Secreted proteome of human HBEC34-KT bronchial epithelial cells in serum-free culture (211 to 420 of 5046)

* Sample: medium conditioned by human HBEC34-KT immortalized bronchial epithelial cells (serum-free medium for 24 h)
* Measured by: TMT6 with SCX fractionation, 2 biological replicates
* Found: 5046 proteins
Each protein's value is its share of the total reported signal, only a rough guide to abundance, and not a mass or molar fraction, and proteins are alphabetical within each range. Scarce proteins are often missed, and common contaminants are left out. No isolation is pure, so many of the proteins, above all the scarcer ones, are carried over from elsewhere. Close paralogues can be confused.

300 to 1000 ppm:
* AARS1 Alanine--tRNA ligase, cytoplasmic; known location: cytoplasm and nucleus
* ACTB Actin, cytoplasmic 1; known location: cytoplasm and cytoskeleton
* ACTR2 Actin-related protein 2; known location: cytoplasm and cytoskeleton
* ADAM10 Disintegrin and metalloproteinase domain-containing protein 10; known location: cell membrane and Golgi
* ADAM17 Disintegrin and metalloproteinase domain-containing protein 17; known location: cell membrane
* ADAM9 Disintegrin and metalloproteinase domain-containing protein 9; known location: cell membrane and secreted
* ADH5 Alcohol dehydrogenase class-3; known location: cytoplasm
* ALCAM CD166 antigen; known location: cell membrane and cell projection
* ANXA3 Annexin A3
* ANXA4 Annexin A4; known location: zymogen granule membrane
* AP2A1 AP-2 complex subunit alpha-1; known location: cell membrane and membrane
* AP2B1 AP-2 complex subunit beta; known location: cell membrane and membrane
* APOD Apolipoprotein D; known location: secreted
* ARCN1 Coatomer subunit delta; known location: cytoplasm and Golgi
* ARPC1B Actin-related protein 2/3 complex subunit 1B; known location: cytoplasm and cytoskeleton
* ATP2B1 Plasma membrane calcium-transporting ATPase 1; known location: cell membrane and basolateral cell membrane
* ATP6V1A V-type proton ATPase catalytic subunit A; known location: cytoplasm and cytosol
* C1S Complement C1s subcomponent; known location: secreted and cell surface
* CAD Multifunctional protein CAD; known location: cytoplasm and nucleus
* CALU Calumenin; known location: endoplasmic reticulum and Golgi
* CAND1 Cullin-associated NEDD8-dissociated protein 1; known location: cytoplasm and nucleus
* CBR1 Carbonyl reductase [NADPH] 1; known location: cytoplasm
* CCDC25 Coiled-coil domain-containing protein 25; known location: cell membrane and endomembrane system
* CCT2 T-complex protein 1 subunit beta; known location: cytoplasm
* CCT5 T-complex protein 1 subunit epsilon; known location: cytoplasm and cytoskeleton
* CCT7 T-complex protein 1 subunit eta; known location: cytoplasm
* CCT8 T-complex protein 1 subunit theta; known location: cytoplasm and cytoskeleton
* CD44 CD44 antigen; known location: cell membrane and cell projection
* CDC37 Hsp90 co-chaperone Cdc37; known location: cytoplasm
* CDH13 Cadherin-13; known location: cell membrane and cytoplasm
* CIT Citron Rho-interacting kinase; known location: cytoplasm
* CKAP5 Cytoskeleton-associated protein 5; known location: cytoplasm and cytoskeleton
* CLU Clusterin; known location: secreted and cytoplasm
* COL12A1 Collagen alpha-1(XII) chain; known location: secreted and extracellular space
* COL17A1 Collagen alpha-1(XVII) chain; known location: cell junction and hemidesmosome
* COL4A2 Collagen alpha-2(IV) chain; known location: secreted and extracellular space
* COPA Coatomer subunit alpha; known location: cytoplasm and Golgi
* COPB2 Coatomer subunit beta'; known location: cytoplasm and cytosol
* CORO1C Coronin-1C; known location: cell membrane and cell projection
* CPD Carboxypeptidase D; known location: cell membrane
* DCTN1 Dynactin subunit 1; known location: cytoplasm and cytoskeleton
* DDB1 DNA damage-binding protein 1; known location: cytoplasm and nucleus
* DDX1 ATP-dependent RNA helicase DDX1; known location: nucleus and cytoplasm
* DHX9 ATP-dependent RNA helicase A; known location: nucleus and nucleoplasm
* DIAPH1 Protein diaphanous homolog 1; known location: cell membrane and cell projection
* DPP3 Dipeptidyl peptidase 3; known location: cytoplasm and cytosol
* DSG2 Desmoglein-2; known location: cell membrane and cell junction
* DST Dystonin; known location: cytoplasm and cytoskeleton
* ECM1 Extracellular matrix protein 1; known location: secreted and extracellular space
* EEF1B2 Elongation factor 1-beta
* EEF1G Elongation factor 1-gamma
* EFHD2 EF-hand domain-containing protein D2; known location: membrane raft
* EIF3C Eukaryotic translation initiation factor 3 subunit C; known location: cytoplasm
* EIF3L Eukaryotic translation initiation factor 3 subunit L; known location: cytoplasm
* EIF4B Eukaryotic translation initiation factor 4B
* EIF5B Eukaryotic translation initiation factor 5B; known location: cytoplasm
* ENO3 Beta-enolase; known location: cytoplasm
* EXT1 Exostosin-1; known location: Golgi and endoplasmic reticulum
* EXT2 Exostosin-2; known location: Golgi and endoplasmic reticulum
* FKBP3 Peptidyl-prolyl cis-trans isomerase FKBP3; known location: nucleus
* FKBP4 Peptidyl-prolyl cis-trans isomerase FKBP4; known location: cytoplasm and cytosol
* FLNC Filamin-C; known location: cytoplasm and membrane
* GAA Lysosomal alpha-glucosidase; known location: lysosome
* GALNT6 Polypeptide N-acetylgalactosaminyltransferase 6; known location: Golgi
* GARS1 Glycine--tRNA ligase; known location: cytoplasm and cell projection
* GDI1 Rab GDP dissociation inhibitor alpha; known location: cytoplasm and Golgi
* GDI2 Rab GDP dissociation inhibitor beta; known location: cytoplasm and membrane
* GOT1 Aspartate aminotransferase, cytoplasmic; known location: cytoplasm
* GOT2 Aspartate aminotransferase, mitochondrial; known location: mitochondrion and cell membrane
* GSS Glutathione synthetase
* GSTO1 Glutathione S-transferase omega-1; known location: cytoplasm and cytosol
* H1-3 Histone H1.3; known location: nucleus and chromosome
* H2BC18 Histone H2B type 2-F; known location: nucleus and chromosome
* H3C1 Histone H3.1; known location: nucleus and chromosome
* HADHA Trifunctional enzyme subunit alpha, mitochondrial; known location: mitochondrion
* HARS1 Histidine--tRNA ligase, cytoplasmic; known location: cytoplasm
* HDLBP Vigilin; known location: cytoplasm and nucleus
* HLA-A HLA class I histocompatibility antigen, A alpha chain; known location: cell membrane and endoplasmic reticulum
* HMGB1 High mobility group protein B1; known location: nucleus and chromosome
* HNRNPA2B1 Heterogeneous nuclear ribonucleoproteins A2/B1; known location: nucleus and nucleoplasm
* HNRNPK Heterogeneous nuclear ribonucleoprotein K; known location: cytoplasm and nucleus
* HNRNPM Heterogeneous nuclear ribonucleoprotein M; known location: nucleus and nucleolus
* HNRNPR Heterogeneous nuclear ribonucleoprotein R; known location: nucleus and microsome
* HNRNPU Heterogeneous nuclear ribonucleoprotein U; known location: nucleus and chromosome
* HSPA1A HSP71_HUMAN Heat shock 70 kDa protein 1A/1B
* HSPH1 Heat shock protein 105 kDa; known location: cytoplasm
* HUWE1 E3 ubiquitin-protein ligase HUWE1; known location: cytoplasm and nucleus
* IDH1 Isocitrate dehydrogenase [NADP] cytoplasmic; known location: cytoplasm and cytosol
* IGF2R Cation-independent mannose-6-phosphate receptor; known location: Golgi and endosome membrane
* IGLL5 Immunoglobulin lambda-like polypeptide 5; known location: secreted
* ILF3 Interleukin enhancer-binding factor 3; known location: nucleus and nucleolus
* IMMT MICOS complex subunit MIC60; known location: mitochondrion
* JAG1 Protein jagged-1; known location: membrane and cell membrane
* KHSRP Far upstream element-binding protein 2; known location: nucleus and cytoplasm
* KIF5B Kinesin-1 heavy chain; known location: cytoplasm and cytoskeleton
* KRT18 Keratin, type I cytoskeletal 18; known location: nucleus and cytoplasm
* LAD1 Ladinin-1; known location: secreted and extracellular space
* LAMA1 Laminin subunit alpha-1; known location: secreted and extracellular space
* LAMB2 Laminin subunit beta-2; known location: secreted and extracellular space
* LASP1 LIM and SH3 domain protein 1; known location: cytoplasm and cell cortex
* LDHB L-lactate dehydrogenase B chain; known location: cytoplasm and mitochondrion
* LGMN Legumain; known location: lysosome
* LMNB1 Lamin-B1; known location: nucleus
* LMNB2 Lamin-B2; known location: nucleus
* LRPPRC Leucine-rich PPR motif-containing protein, mitochondrial; known location: mitochondrion and nucleus
* LRRFIP1 Leucine-rich repeat flightless-interacting protein 1; known location: nucleus and cytoplasm
* LTA4H Leukotriene A-4 hydrolase; known location: cytoplasm
* LTBP4 Latent-transforming growth factor beta-binding protein 4; known location: secreted and extracellular space
* MANBA Beta-mannosidase; known location: lysosome
* MCM4 DNA replication licensing factor MCM4; known location: nucleus and chromosome
* MDH1 Malate dehydrogenase, cytoplasmic; known location: cytoplasm and cytosol
* MDH2 Malate dehydrogenase, mitochondrial; known location: mitochondrion
* MGAT5 Alpha-1,6-mannosylglycoprotein 6-beta-N-acetylglucosaminyltransferase A; known location: Golgi and secreted
* MTHFD1 C-1-tetrahydrofolate synthase, cytoplasmic; known location: cytoplasm
* MYL12B Myosin regulatory light chain 12B
* MYL6 Myosin light polypeptide 6
* MYO1B Unconventional myosin-Ib
* NEO1 Neogenin; known location: cell membrane
* NIBAN2 Protein Niban 2; known location: cytoplasm and cytosol
* NME2 Nucleoside diphosphate kinase B; known location: cytoplasm and cell projection
* NPEPPS Puromycin-sensitive aminopeptidase; known location: cytoplasm and cytosol
* NPM1 Nucleophosmin; known location: nucleus and nucleolus
* NRCAM Neuronal cell adhesion molecule; known location: cell membrane and cell projection
* NSF Vesicle-fusing ATPase; known location: cytoplasm
* NUCB2 Nucleobindin-2; known location: Golgi and membrane
* NUDC Nuclear migration protein nudC; known location: cytoplasm and cytoskeleton
* PA2G4 Proliferation-associated protein 2G4; known location: cytoplasm and nucleus
* PABPC1 Polyadenylate-binding protein 1; known location: cytoplasm and stress granule
* PABPC4 Polyadenylate-binding protein 4; known location: cytoplasm
* PAFAH1B1 Platelet-activating factor acetylhydrolase IB subunit beta; known location: cytoplasm and cytoskeleton
* PAICS Bifunctional phosphoribosylaminoimidazole carboxylase/phosphoribosylaminoimidazole succinocarboxamide synthetase
* PAM Peptidyl-glycine alpha-amidating monooxygenase; known location: cytoplasmic vesicle and secretory vesicle membrane
* PARP1 Poly [ADP-ribose] polymerase 1; known location: chromosome and nucleus
* PCDH1 Protocadherin-1; known location: cell junction and cell membrane
* PCSK9 Proprotein convertase subtilisin/kexin type 9; known location: cytoplasm and secreted
* PFN1 Profilin-1; known location: cytoplasm and cytoskeleton
* PGAM1 Phosphoglycerate mutase 1
* PGM1 Phosphoglucomutase-1; known location: cytoplasm
* PLOD2 Procollagen-lysine,2-oxoglutarate 5-dioxygenase 2; known location: rough endoplasmic reticulum membrane
* PLOD3 Multifunctional procollagen lysine hydroxylase and glycosyltransferase LH3; known location: rough endoplasmic reticulum and endoplasmic reticulum
* PLXNB2 Plexin-B2; known location: cell membrane
* PPL Periplakin; known location: cell junction and desmosome
* PPP1R12A Protein phosphatase 1 regulatory subunit 12A; known location: cytoplasm and cytoskeleton
* PPP5C Serine/threonine-protein phosphatase 5; known location: nucleus and cytoplasm
* PRDX1 Peroxiredoxin-1; known location: cytoplasm and melanosome
* PREP Prolyl endopeptidase; known location: cytoplasm
* PRPF8 Pre-mRNA-processing-splicing factor 8; known location: nucleus
* PRSS23 Serine protease 23; known location: secreted
* PSMA3 Proteasome subunit alpha type-3; known location: cytoplasm and nucleus
* PSMD2 26S proteasome non-ATPase regulatory subunit 2
* PSMD3 26S proteasome non-ATPase regulatory subunit 3
* PSME1 Proteasome activator complex subunit 1
* PTGFRN Prostaglandin F2 receptor negative regulator; known location: endoplasmic reticulum and Golgi
* PTGR1 Prostaglandin reductase 1; known location: cytoplasm
* PTHLH Parathyroid hormone-related protein; known location: secreted and cytoplasm
* PTK7 Inactive tyrosine-protein kinase 7; known location: membrane and cell junction
* PTPRK Receptor-type tyrosine-protein phosphatase kappa; known location: cell junction and adherens junction
* PUF60 Poly(U)-binding-splicing factor PUF60; known location: nucleus
* PYGB Glycogen phosphorylase, brain form
* PYGL Glycogen phosphorylase, liver form; known location: cytoplasm and cytosol
* RAD23B UV excision repair protein RAD23 homolog B; known location: nucleus and cytoplasm
* RANBP2 E3 SUMO-protein ligase RanBP2; known location: nucleus and nuclear pore complex
* RPL5 Large ribosomal subunit protein uL18; known location: cytoplasm and nucleus
* RPS3A Small ribosomal subunit protein eS1; known location: cytoplasm and nucleus
* S100A10 Protein S100-A10
* SCPEP1 Retinoid-inducible serine carboxypeptidase; known location: secreted
* SDC4 Syndecan-4; known location: membrane and secreted
* SEC31A Protein transport protein Sec31A; known location: cytoplasm and cytoplasmic vesicle
* SEMA3F Semaphorin-3F; known location: secreted
* SEMA7A Semaphorin-7A; known location: cell membrane
* SEPTIN7 Septin-7; known location: cytoplasm and chromosome
* SEPTIN9 Septin-9; known location: cytoplasm and cytoskeleton
* SERPINB1 Leukocyte elastase inhibitor; known location: secreted and cytoplasm
* SERPINB6 Serpin B6; known location: cytoplasm
* SERPINE2 Glia-derived nexin; known location: secreted and extracellular space
* SFPQ Splicing factor, proline- and glutamine-rich; known location: nucleus and cytoplasm
* SIAE Sialate O-acetylesterase; known location: lysosome and cytoplasm
* SLK STE20-like serine/threonine-protein kinase; known location: cytoplasm
* SMC1A Structural maintenance of chromosomes protein 1A; known location: nucleus and chromosome
* SMC3 Structural maintenance of chromosomes protein 3; known location: nucleus and chromosome
* SMC4 Structural maintenance of chromosomes protein 4; known location: nucleus and cytoplasm
* SND1 Staphylococcal nuclease domain-containing protein 1; known location: cytoplasm and nucleus
* SNRNP200 U5 small nuclear ribonucleoprotein 200 kDa helicase; known location: nucleus
* SPOCK1 Testican-1; known location: secreted and extracellular space
* SPTBN2 Spectrin beta chain, non-erythrocytic 2; known location: cytoplasm and cytoskeleton
* ST14 Suppressor of tumorigenicity 14 protein; known location: membrane
* SUPT16H FACT complex subunit SPT16; known location: nucleus and chromosome
* TBCA Tubulin-specific chaperone A; known location: cytoplasm and cytoskeleton
* TCOF1 Treacle protein; known location: nucleus and nucleolus
* TCP1 T-complex protein 1 subunit alpha; known location: cytoplasm and cytosol
* TES Testin; known location: cytoplasm and cell junction
* TFRC Transferrin receptor protein 1; known location: cell membrane and melanosome
* TLN2 Talin-2; known location: cytoplasm and cell junction
* TNC Tenascin; known location: secreted and extracellular space
* TPI1 Triosephosphate isomerase; known location: cytoplasm
* TPP2 Tripeptidyl-peptidase 2; known location: cytoplasm and nucleus
* TPT1 Translationally-controlled tumor protein; known location: cytoplasm
* TUBA1A Tubulin alpha-1A chain; known location: cytoplasm and cytoskeleton
* TUBB2A Tubulin beta-2A chain; known location: cytoplasm and cytoskeleton
* TUBB3 Tubulin beta-3 chain; known location: cytoplasm and cytoskeleton
* UBR4 E3 ubiquitin-protein ligase UBR4; known location: cytoplasm and cytoskeleton
* UGGT1 UDP-glucose:glycoprotein glucosyltransferase 1; known location: endoplasmic reticulum
* USP14 Ubiquitin carboxyl-terminal hydrolase 14; known location: cytoplasm and cell membrane
* USP5 Ubiquitin carboxyl-terminal hydrolase 5; known location: cytoplasm and stress granule
* VSTM2L V-set and transmembrane domain-containing protein 2-like protein
* XRCC6 X-ray repair cross-complementing protein 6; known location: nucleus and chromosome
* YARS1 Tyrosine--tRNA ligase, cytoplasmic; known location: cytoplasm and nucleus
* YWHAB 14-3-3 protein beta/alpha; known location: cytoplasm and melanosome
* YWHAG 14-3-3 protein gamma; known location: cytoplasm and cytosol
* YWHAQ 14-3-3 protein theta; known location: cytoplasm